## Live versus autoclaved Andropogon virginicus inoculum in drought-stressed maize roots

Maize was grown under drought (40% field capacity) in soil inoculated with rhizosphere soil from the drought-tolerant grass Andropogon virginicus. The inoculum was either live or autoclaved. Root proteomes of the two groups were compared to see how the living microbial community alters the host root. Autoclaving kills the microbes but also changes soil chemistry, so the contrast is not purely microbial.

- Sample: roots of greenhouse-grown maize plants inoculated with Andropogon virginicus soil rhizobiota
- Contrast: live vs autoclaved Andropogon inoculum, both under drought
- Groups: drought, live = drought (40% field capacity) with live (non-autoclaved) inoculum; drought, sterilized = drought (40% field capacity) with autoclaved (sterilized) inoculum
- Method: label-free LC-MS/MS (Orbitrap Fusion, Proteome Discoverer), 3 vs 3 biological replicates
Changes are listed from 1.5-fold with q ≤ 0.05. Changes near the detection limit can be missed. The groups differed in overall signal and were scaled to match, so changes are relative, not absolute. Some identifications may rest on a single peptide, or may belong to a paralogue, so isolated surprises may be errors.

Of 5149 proteins compared, 165 were higher and 75 lower in “drought, live” than in “drought, sterilized”.

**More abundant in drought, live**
- LOC103642133, submitted name: Ripening-related protein 3  85-fold, 3/3 agree
- ZEAMMB73_Zm00001d005974, Carboxypeptidase  77-fold, 3/3 agree
- ZEAMMB73_Zm00001d005913, Carboxypeptidase  49-fold, 3/3 agree
- ZEAMMB73_Zm00001d037409, submitted name: Aspartyl protease AED1  39-fold, 3/3 agree
- A0A5H1ZRW3, submitted name: Uncharacterized protein  25-fold, 3/3 agree
- OsI_14861_0, submitted name: Senescence-specific cysteine protease SAG39  25-fold, 3/3 agree
- ZEAMMB73_Zm00001d045842, submitted name: Aspartyl protease AED1  13-fold, 3/3 agree
- GSTU6_3, submitted name: Putative glutathione S-transferase GSTU6  13-fold, 3/3 agree
- Zm00014a_026086, DUF538 family protein  13-fold, 3/3 agree
- B6TYC3, Phospholipase A1  9.2-fold, 3/3 agree
- LOC103626019, submitted name: Osmotin-like protein OSM34  8.1-fold, 3/3 agree
- ZEAMMB73_Zm00001d043519, submitted name: Peptidase M28 family protein  7.2-fold, 3/3 agree
- GSTU6_4, submitted name: Putative glutathione S-transferase GSTU6  7-fold, 3/3 agree
- LOC103636214, submitted name: DNAJ heat shock N-terminal domain-containing protein  7-fold, 3/3 agree
- pr6, submitted name: Pathogenesis-related protein 6  6.4-fold, 3/3 agree
- LOC100192485, Fumarylacetoacetase  6.3-fold, 3/3 agree
- LOC100273455, submitted name: Lysine histidine transporter 2  5.9-fold, 3/3 agree
- LOC103626044, submitted name: Glutathione S-transferase U28  5.8-fold, 3/3 agree
- bth1, Thiamine-phosphate pyrophosphorylase  5.8-fold, 2/2 agree
- GIF2, submitted name: GIF2  5.8-fold, 3/3 agree
- DES2_3, submitted name: Fatty acid desaturase DES2  5.7-fold, 3/3 agree
- PRMS_1, submitted name: Pathogenesis-related protein PRMS  5.6-fold, 3/3 agree
- gst7, submitted name: GST7 protein  5.4-fold, 3/3 agree
- CYP71Z6_2, submitted name: Ent-isokaurene C2-hydroxylase  5.2-fold, 3/3 agree
- OsI_14861_9, submitted name: Senescence-specific cysteine protease SAG39  5.2-fold, 3/3 agree
- B6SGL6, submitted name: Early nodulin 93  5.1-fold, 3/3 agree
- LOC103654365, Dirigent protein  5.1-fold, 3/3 agree
- LOC100191930, submitted name: Tetratricopeptide repeat (TPR)-like superfamily protein  4.6-fold, 3/3 agree
- B4G0V3, Adenosylhomocysteinase  4.4-fold, 3/3 agree
- Zm00014a_000913, submitted name: Serine carboxypeptidase-like 18  4.4-fold, 3/3 agree
- pco103560(319), submitted name: Protein P21  4.3-fold, 3/3 agree
- ZEAMMB73_Zm00001d021647, submitted name: ABC transporter G family member 34  4.2-fold, 3/3 agree
- A0A317Y3F1, submitted name: Filament-like plant protein 4  3.9-fold, 3/3 agree
- ZEAMMB73_Zm00001d025325, Uncharacterized protein  3.8-fold, 3/3 agree
- LOC100283469, submitted name: 3-hydroxyisobutyryl-CoA hydrolase 1  3.7-fold, 3/3 agree
- LOC100274532, submitted name: Lecithin-cholesterol acyltransferase-like 1  3.6-fold, 3/3 agree
- ZEAMMB73_Zm00001d006108, submitted name: Hydroxyproline-rich glycoprotein family protein  3.5-fold, 3/3 agree
- LOC100216977, Vacuolar protein sorting-associated protein  3.4-fold, 3/3 agree
- B4FB06, aminodeoxychorismate lyase  3.2-fold, 3/3 agree
- ZEAMMB73_Zm00001d009022, submitted name: NmrA-like negative transcriptional regulator family protein  3.2-fold, 3/3 agree
- LOC103655222, submitted name: Glycerol-3-phosphate acyltransferase 1  3.2-fold, 3/3 agree
- B6SYY0, submitted name: Beta-fructofuranosidase, insoluble isoenzyme 7  3.2-fold, 3/3 agree
- C0PIY8, Pectin lyase-like superfamily protein  3.1-fold, 3/3 agree
- ZEAMMB73_Zm00001d025940, Uncharacterized protein  3-fold, 2/2 agree
- LOC100278967, NERD domain-containing protein  3-fold, 3/3 agree
- ZEAMMB73_Zm00001d049683, L-gulonolactone oxidase  3-fold, 3/3 agree
- GLT2_0, Glycosyltransferase  3-fold, 3/3 agree
- ECI2_0, submitted name: Enoyl-CoA delta isomerase 2, peroxisomal  2.8-fold, 3/3 agree
- LOC103649870, Pectin acetylesterase  2.8-fold, 3/3 agree
- LOC100273735, Glucose-6-phosphate 1-epimerase  2.7-fold, 3/3 agree
- B6TPQ1, Calcium-dependent phosphotriesterase superfamily protein  2.7-fold, 3/3 agree
- ZEAMMB73_Zm00001d003495, Uncharacterized protein  2.7-fold, 3/3 agree
- MST1, submitted name: Monosaccharide transport protein 1  2.6-fold, 3/3 agree
- Os08g0459700_1, Germin-like protein  2.6-fold, 3/3 agree
- B6T2H5, submitted name: Amino acid selective channel protein  2.5-fold, 3/3 agree
- Os03g0700700_6, Lipoxygenase  2.5-fold, 3/3 agree
- B6TS38, Ribose-5-phosphate isomerase  2.5-fold, 3/3 agree
- A0A3L6GC78, submitted name: Uncharacterized protein sll0103  2.4-fold, 3/3 agree
- ZEAMMB73_Zm00001d043650, submitted name: Tryptophan aminotransferase-related protein 4  2.4-fold, 3/3 agree
- ENO1_3, Phosphopyruvate hydratase  2.4-fold, 3/3 agree
- LOC103630156, Carboxypeptidase  2.4-fold, 3/3 agree
- JI60_1, rRNA N-glycosidase  2.3-fold, 3/3 agree
- LOC542163, submitted name: Putative inactive linolenate hydroperoxide lyase  2.3-fold, 3/3 agree
- LOC100279996, submitted name: Beta-D-xylosidase 4  2.3-fold, 3/3 agree
- Zm00014a_023326, submitted name: Peroxisomal adenine nucleotide carrier 1  2.2-fold, 3/3 agree
- ZEAMMB73_Zm00001d003423, submitted name: Arsenical pump-driving ATPase  2.2-fold, 3/3 agree
- Zm00014a_019281, Uncharacterized protein  2.2-fold, 3/3 agree
- LOC100280362, submitted name: Alpha/beta-Hydrolases superfamily protein  2.2-fold, 3/3 agree
- RPL26A_3, submitted name: 60S ribosomal protein L26-1  2.2-fold, 3/3 agree
- Sb03g046810_1, Peroxidase  2.1-fold, 3/3 agree
- B4FUE7, S-adenosylmethionine synthase  2.1-fold, 3/3 agree
- Ephx2_1, submitted name: Bifunctional epoxide hydrolase 2  2.1-fold, 3/3 agree
- Os05g0567100_5, submitted name: Aspartic proteinase oryzasin-1  2.1-fold, 3/3 agree
- LOC100277743, submitted name: Triacylglycerol lipase-like 1  2.1-fold, 3/3 agree
- LOC100273666, Histone H2A  2.1-fold, 3/3 agree
- A0A3L6EDB5, submitted name: ATP-dependent zinc metalloprotease FTSH 1, chloroplastic  2-fold, 3/3 agree
- LOC100191844, Transmembrane 9 superfamily member  2-fold, 3/3 agree
- pr1, submitted name: Pathogenesis-related protein 1  2-fold, 3/3 agree
- ZEAMMB73_Zm00001d017832, Trafficking protein particle complex subunit 11  2-fold, 3/3 agree
- LOC100284372, Nascent polypeptide-associated complex subunit beta  2-fold, 3/3 agree
- LOC542525, submitted name: Chitinase chem5  2-fold, 3/3 agree
- PGI1_1, Glucose-6-phosphate isomerase  1.9-fold, 3/3 agree
- ZEAMMB73_Zm00001d011471, ADP,ATP carrier protein  1.9-fold, 3/3 agree
- LOC100279567, NAD(P)H dehydrogenase (quinone)  1.9-fold, 3/3 agree
- ZEAMMB73_Zm00001d033279, submitted name: Leucine-rich repeat extensin-like protein 6  1.9-fold, 3/3 agree
- ZEAMMB73_Zm00001d008993, submitted name: DUF4378 domain protein  1.8-fold, 3/3 agree
- GLU1, 4-hydroxy-7-methoxy-3-oxo-3,4-dihydro-2H-1,4-benzoxazin-2-yl glucoside beta-D-glucosidase 1, chloroplastic  1.8-fold, 3/3 agree
- Zm00014a_008388, submitted name: Putative aldo-keto reductase 2  1.8-fold, 3/3 agree
- B6T7J7, Serine hydroxymethyltransferase  1.8-fold, 3/3 agree
- ZEAMMB73_Zm00001d002715, submitted name: BEACH domain-containing protein C2  1.8-fold, 3/3 agree
- Zm00014a_031754, MtN19-like protein  1.7-fold, 3/3 agree
- LOC100272533, submitted name: FAD/NAD(P)-binding oxidoreductase family protein  1.7-fold, 3/3 agree
- CAT3, Catalase  1.7-fold, 3/3 agree
- LOC100274607, Beta-galactosidase  1.7-fold, 3/3 agree
- ZEAMMB73_Zm00001d028260, Glutamine synthetase  1.7-fold, 3/3 agree
- B6STE5, Peptidylprolyl isomerase  1.7-fold, 3/3 agree
- LOC100382315, Receptor-like serine/threonine-protein kinase  1.6-fold, 3/3 agree
- A0A3L6FYB2, submitted name: ABC transporter C family member 14  1.6-fold, 3/3 agree
- SRG1_4, submitted name: Protein SRG1  1.6-fold, 3/3 agree
- ZEAMMB73_Zm00001d002275, submitted name: ABC transporter C family member 2  1.6-fold, 3/3 agree
- ZEAMMB73_Zm00001d002853, submitted name: Putative beta-D-xylosidase 6  1.6-fold, 3/3 agree
- LOC100282717, 40S ribosomal protein S3a  1.6-fold, 3/3 agree
- tolB_0, submitted name: Protein TolB  1.5-fold, 3/3 agree
- B6TC80, submitted name: Serine carboxypeptidase 1  1.5-fold, 3/3 agree

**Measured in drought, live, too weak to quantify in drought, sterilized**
- LOC103647261, Germin-like protein  3/3 replicates
- ZEAMMB73_Zm00001d018877, submitted name: Cupredoxin superfamily protein  3/3 replicates
- Zm00014a_011446, 7,8-dihydroneopterin aldolase  3/3 replicates
- ZEAMMB73_Zm00001d020750, Carboxypeptidase  3/3 replicates
- LOC103632225, submitted name: Acidic endochitinase  3/3 replicates
- RLK902_2, submitted name: Putative inactive receptor kinase RLK902  3/3 replicates
- ABCC2_1, submitted name: ABC transporter C family member 2  3/3 replicates
- LOC100193849, submitted name: Mitochondrial import inner membrane translocase subunit TIM22-2  3/3 replicates
- ZEAMMB73_Zm00001d037681, submitted name: Vegetative storage protein 2  3/3 replicates
- A0A3L6E6D4, 40S ribosomal protein S12  3/3 replicates
- LOC103649486, submitted name: Cupredoxin superfamily protein  3/3 replicates
- B6U145, submitted name: Nucleoside transporter  3/3 replicates
- ZEAMMB73_Zm00001d019064, submitted name: Subtilisin-like protease SBT4.4  3/3 replicates
- C0P4N9, Glycosyltransferase  3/3 replicates
- LOC100280489, submitted name: Blue copper protein  3/3 replicates
- ERF1-3_0, submitted name: Eukaryotic peptide chain release factor subunit 1-3  3/3 replicates
- Zm00014a_028372, ULP_PROTEASE domain-containing protein  3/3 replicates
- ZEAMMB73_Zm00001d037969, submitted name: Inhibitor I family protein  3/3 replicates
- ZEAMMB73_Zm00001d002055, submitted name: Ripening-related protein 3  3/3 replicates
- B6TR37, submitted name: RNA-binding protein 8A  3/3 replicates
- B6TED1, submitted name: Nudix hydrolase 23  3/3 replicates
- Os04g0179200_1, submitted name: Momilactone A synthase  3/3 replicates
- Zm00014a_033345, submitted name: Glutamate synthase 1  3/3 replicates
- LOC103626662, Germin-like protein  3/3 replicates
- SHM4_3, Glycine hydroxymethyltransferase  3/3 replicates
- SCAMP3_1, Secretory carrier-associated membrane protein  3/3 replicates
- B6TDS2, submitted name: Transcription factor APFI  3/3 replicates
- MIA40_1, submitted name: Mitochondrial intermembrane space import and assembly protein 40  3/3 replicates
- ZEAMMB73_Zm00001d002046, submitted name: Alpha-N-acetylglucosaminidase  3/3 replicates
- Zm00014a_013597, submitted name: Putative ADP-ribosylation factor GTPase-activating protein AGD8  3/3 replicates
- B6SNR2, Uncharacterized protein  3/3 replicates
- SCPL51_4, Carboxypeptidase  3/3 replicates
- ZEAMMB73_Zm00001d016166, Phosphoenolpyruvate carboxylase  3/3 replicates
- PMP22_1, submitted name: Peroxisomal membrane protein PMP22  3/3 replicates
- ZEAMMB73_Zm00001d005249, submitted name: Patellin-1  3/3 replicates
- Zm00014a_030862, Copper ion binding  3/3 replicates
- B6T139, submitted name: Nitrilase-associated protein  3/3 replicates
- ZEAMMB73_Zm00001d001903, submitted name: Carboxylesterase SOBER1  3/3 replicates
- B6SZ07, Cytochrome b-c1 complex subunit Rieske, mitochondrial  3/3 replicates
- LOC100278864, Uncharacterized protein  3/3 replicates
- LOC103638615, submitted name: Kaurene oxidase2  3/3 replicates
- asr1, submitted name: ABA-, stress-and fruit-ripening inducible-like protein  3/3 replicates
- Zm00014a_023267, Uncharacterized protein  3/3 replicates
- ZEAMMB73_Zm00001d026451, submitted name: Myosin heavy chain-related  3/3 replicates
- LOC100193969, Sirohydrochlorin ferrochelatase, chloroplastic  3/3 replicates
- ZEAMMB73_Zm00001d004559, submitted name: Leucine-rich repeat protein kinase family protein  3/3 replicates
- A0A1D6FDW9, submitted name: Surfeit locus protein 5  3/3 replicates
- ZEAMMB73_Zm00001d028546, submitted name: SH3 domain-containing protein  3/3 replicates
- Zm00014a_000230, submitted name: Alpha-glucosidase 2  3/3 replicates
- ICIS, submitted name: Subtilisin inhibitor  3/3 replicates
- ZEAMMB73_Zm00001d050868, Non-specific serine/threonine protein kinase  3/3 replicates
- B4FR92, SAM domain-containing protein  3/3 replicates
- LOC100193782, submitted name: RING/U-box superfamily protein  3/3 replicates
- ZEAMMB73_Zm00001d022323, submitted name: Putative carboxylesterase 18  3/3 replicates
- Q9FQ99, submitted name: Glutathione S-transferase GST 40  3/3 replicates
- LOC103649704, submitted name: Cytochrome P450 family 706 subfamily A polypeptide 5  3/3 replicates
- psbA, Photosystem II protein D1  3/3 replicates
- Zm00014a_033582, Uncharacterized protein  3/3 replicates
- ZEAMMB73_Zm00001d026213, submitted name: Translation elongation factor EF1A/initiation factor IF2gamma family protein  3/3 replicates
- LOC100272484, submitted name: Protein HAIKU1  3/3 replicates
- LOC100192900, Dihydrolipoamide acetyltransferase component of pyruvate dehydrogenase complex  3/3 replicates

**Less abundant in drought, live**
- Os05g0555600, submitted name: Glutamate synthase 2  21-fold, 2/2 agree
- ZEAMMB73_Zm00001d013156, submitted name: NADH-ubiquinone oxidoreductase 23 kDa subunit  18-fold, 2/2 agree
- LOC542127, UDP-glucose 4-epimerase  6.6-fold, 3/3 agree
- LOC103626123, Low-temperature-induced 65 kDa protein  6.5-fold, 3/3 agree
- LOC103634686, submitted name: FPF1  5.7-fold, 3/3 agree
- B6TEW0, submitted name: Lipid binding protein  4.2-fold, 3/3 agree
- B4FZI2, ABC transporter domain-containing protein  4-fold, 3/3 agree
- ZEAMMB73_Zm00001d014614, Xyloglucan endotransglucosylase/hydrolase  3.7-fold, 3/3 agree
- C0PF01, Protein RER1  3.4-fold, 3/3 agree
- LOC100284187, Inorganic diphosphatase  3.1-fold, 3/3 agree
- B6TSH8, submitted name: Chemocyanin  3.1-fold, 3/3 agree
- LOC100272499, 4-diphosphocytidyl-2C-methyl-D-erythritol synthase  3.1-fold, 3/3 agree
- TON2_2, submitted name: Putative serine/threonine-protein phosphatase 2A regulatory subunit B'' subunit TON2  3-fold, 2/2 agree
- PHOS32_2, submitted name: Universal stress protein PHOS32  2.9-fold, 2/2 agree
- ZEAMMB73_Zm00001d039512, Phosphotransferase  2.9-fold, 3/3 agree
- B6SI08, submitted name: Kinesin like protein  2.9-fold, 2/2 agree
- ZEAMMB73_Zm00001d029087, Sucrose synthase  2.8-fold, 3/3 agree
- A0A3L6F0R4, submitted name: Glycolipid transfer protein 1  2.7-fold, 2/2 agree
- LOC100283176, submitted name: Stress responsive protein  2.7-fold, 3/3 agree
- ZEAMMB73_Zm00001d012068, submitted name: Putative cystatin  2.7-fold, 3/3 agree
- SPS5, UDP-glucose-fructose-phosphate glucosyltransferase  2.7-fold, 3/3 agree
- LOC103627244, PMEI domain-containing protein  2.7-fold, 3/3 agree
- LOC100193263, 40S ribosomal protein S26  2.7-fold, 3/3 agree
- pgk2, submitted name: 2-phosphoglycerate kinase  2.6-fold, 3/3 agree
- A0A3L6DEW1, submitted name: Spermine synthase  2.5-fold, 3/3 agree
- ZEAMMB73_Zm00001d028998, submitted name: Hydroxyproline-rich glycoprotein family protein  2.4-fold, 3/3 agree
- P28522, Ribosome-inactivating protein  2.3-fold, 3/3 agree
- GAD1_2, Glutamate decarboxylase  2.2-fold, 3/3 agree
- ZEAMMB73_Zm00001d021741, submitted name: Eukaryotic translation initiation factor 4G  2.2-fold, 3/3 agree
- ZEAMMB73_Zm00001d037453, Reticulon-like protein  2.2-fold, 3/3 agree
- B6STP1, submitted name: Stress responsive protein  2.2-fold, 3/3 agree
- BABL_2, submitted name: Chemocyanin  2.2-fold, 3/3 agree
- LOC100285088, submitted name: RHM1  2.2-fold, 3/3 agree
- LOC100193141, Eukaryotic translation initiation factor 3 subunit E  2.1-fold, 3/3 agree
- B4FWN7, Lectin-like protein  2.1-fold, 3/3 agree
- LOC103643444, Threonyl-tRNA synthetase  2.1-fold, 3/3 agree
- B6T0A4, 4-hydroxy-4-methyl-2-oxoglutarate aldolase  2.1-fold, 3/3 agree
- LOC100216603, submitted name: Thioredoxin-like 4  2-fold, 3/3 agree
- LOC100284627, submitted name: PP2A regulatory subunit TAP46  2-fold, 3/3 agree
- LOC100274090, submitted name: Plant UBX domain-containing protein 8  2-fold, 3/3 agree
- LOC100285684, submitted name: Calcium lipid binding protein-like  2-fold, 3/3 agree
- ZEAMMB73_Zm00001d003430, Tyrosine--tRNA ligase  2-fold, 3/3 agree
- PPME1_0, Protein phosphatase methylesterase 1  2-fold, 3/3 agree
- At4g34480_2, Glucan endo-1,3-beta-D-glucosidase  2-fold, 3/3 agree
- AMC1_2, submitted name: Metacaspase-1  2-fold, 3/3 agree
- LOC100282747, submitted name: IN2-1 protein  1.9-fold, 3/3 agree
- B6TBM4, submitted name: USP family protein  1.9-fold, 3/3 agree
- ZEAMMB73_Zm00001d024379, Xyloglucan endotransglucosylase/hydrolase  1.8-fold, 3/3 agree
- SAPK7_1, submitted name: Serine/threonine-protein kinase SAPK7  1.8-fold, 3/3 agree
- B6TC77, Uncharacterized protein  1.8-fold, 3/3 agree
- LOC542342, 1,4-alpha-glucan branching enzyme  1.8-fold, 3/3 agree
- LOC100284660, submitted name: Cytosolic purine 5-nucleotidase  1.8-fold, 3/3 agree
- R40C1_1, submitted name: Ricin B-like lectin R40C1  1.8-fold, 3/3 agree
- LOC100284394, Glutamate decarboxylase  1.7-fold, 3/3 agree
- CML1_0, submitted name: Calmodulin-like protein 1  1.7-fold, 3/3 agree
- LOC100191846, UTP--glucose-1-phosphate uridylyltransferase  1.7-fold, 3/3 agree
- B6T883, Cysteine proteinase inhibitor  1.7-fold, 3/3 agree
- LOC100384866, Isoleucyl-tRNA synthetase  1.7-fold, 3/3 agree
- Os10g0521000, Trehalase  1.7-fold, 3/3 agree
- LOC107648858, Coiled-coil domain-containing protein  1.6-fold, 3/3 agree
- LOC100381602, Nucleoside diphosphate kinase  1.6-fold, 3/3 agree
- B6T4Q5, submitted name: Pro-resilin  1.6-fold, 3/3 agree
- Zm00014a_017294, Fiber protein Fb34  1.6-fold, 3/3 agree
- LOC100273319, submitted name: Myosin heavy chain-related  1.6-fold, 3/3 agree
- LOC100283485, Proteasome subunit beta  1.6-fold, 3/3 agree
- P93804, Phosphoglucomutase, cytoplasmic 1  1.5-fold, 3/3 agree
- ZEAMMB73_Zm00001d031847, Structural maintenance of chromosomes protein  1.5-fold, 3/3 agree
- Zm00014a_029196, H(+)-exporting diphosphatase  1.5-fold, 3/3 agree
- ZEAMMB73_Zm00001d014876, Sucrose synthase  1.5-fold, 3/3 agree
- nfa103, submitted name: NAP1-related protein 2  1.5-fold, 3/3 agree
- LOC100383162, submitted name: RNA binding  1.5-fold, 3/3 agree

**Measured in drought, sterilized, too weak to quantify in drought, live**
- C0HE53, Cytokinin riboside 5'-monophosphate phosphoribohydrolase  3/3 replicates
- A0A3L6FCM1, submitted name: Uncharacterized protein  3/3 replicates
- atp9, ATP synthase subunit 9, mitochondrial  3/3 replicates
- B6SR64, Uncharacterized protein  3/3 replicates

Plants with live inoculum had higher glutathione S-transferases (GSTU6, U28, GST7), pathogenesis-related proteins, osmotin and secreted proteases. They also had more of a diterpene-oxidizing cytochrome P450 (annotated as ent-isokaurene C2-hydroxylase), which may point to microbe-triggered defence. Drought-marker proteins such as low-temperature-induced 65 kDa protein and UDP-glucose 4-epimerase were lower, in line with milder water stress.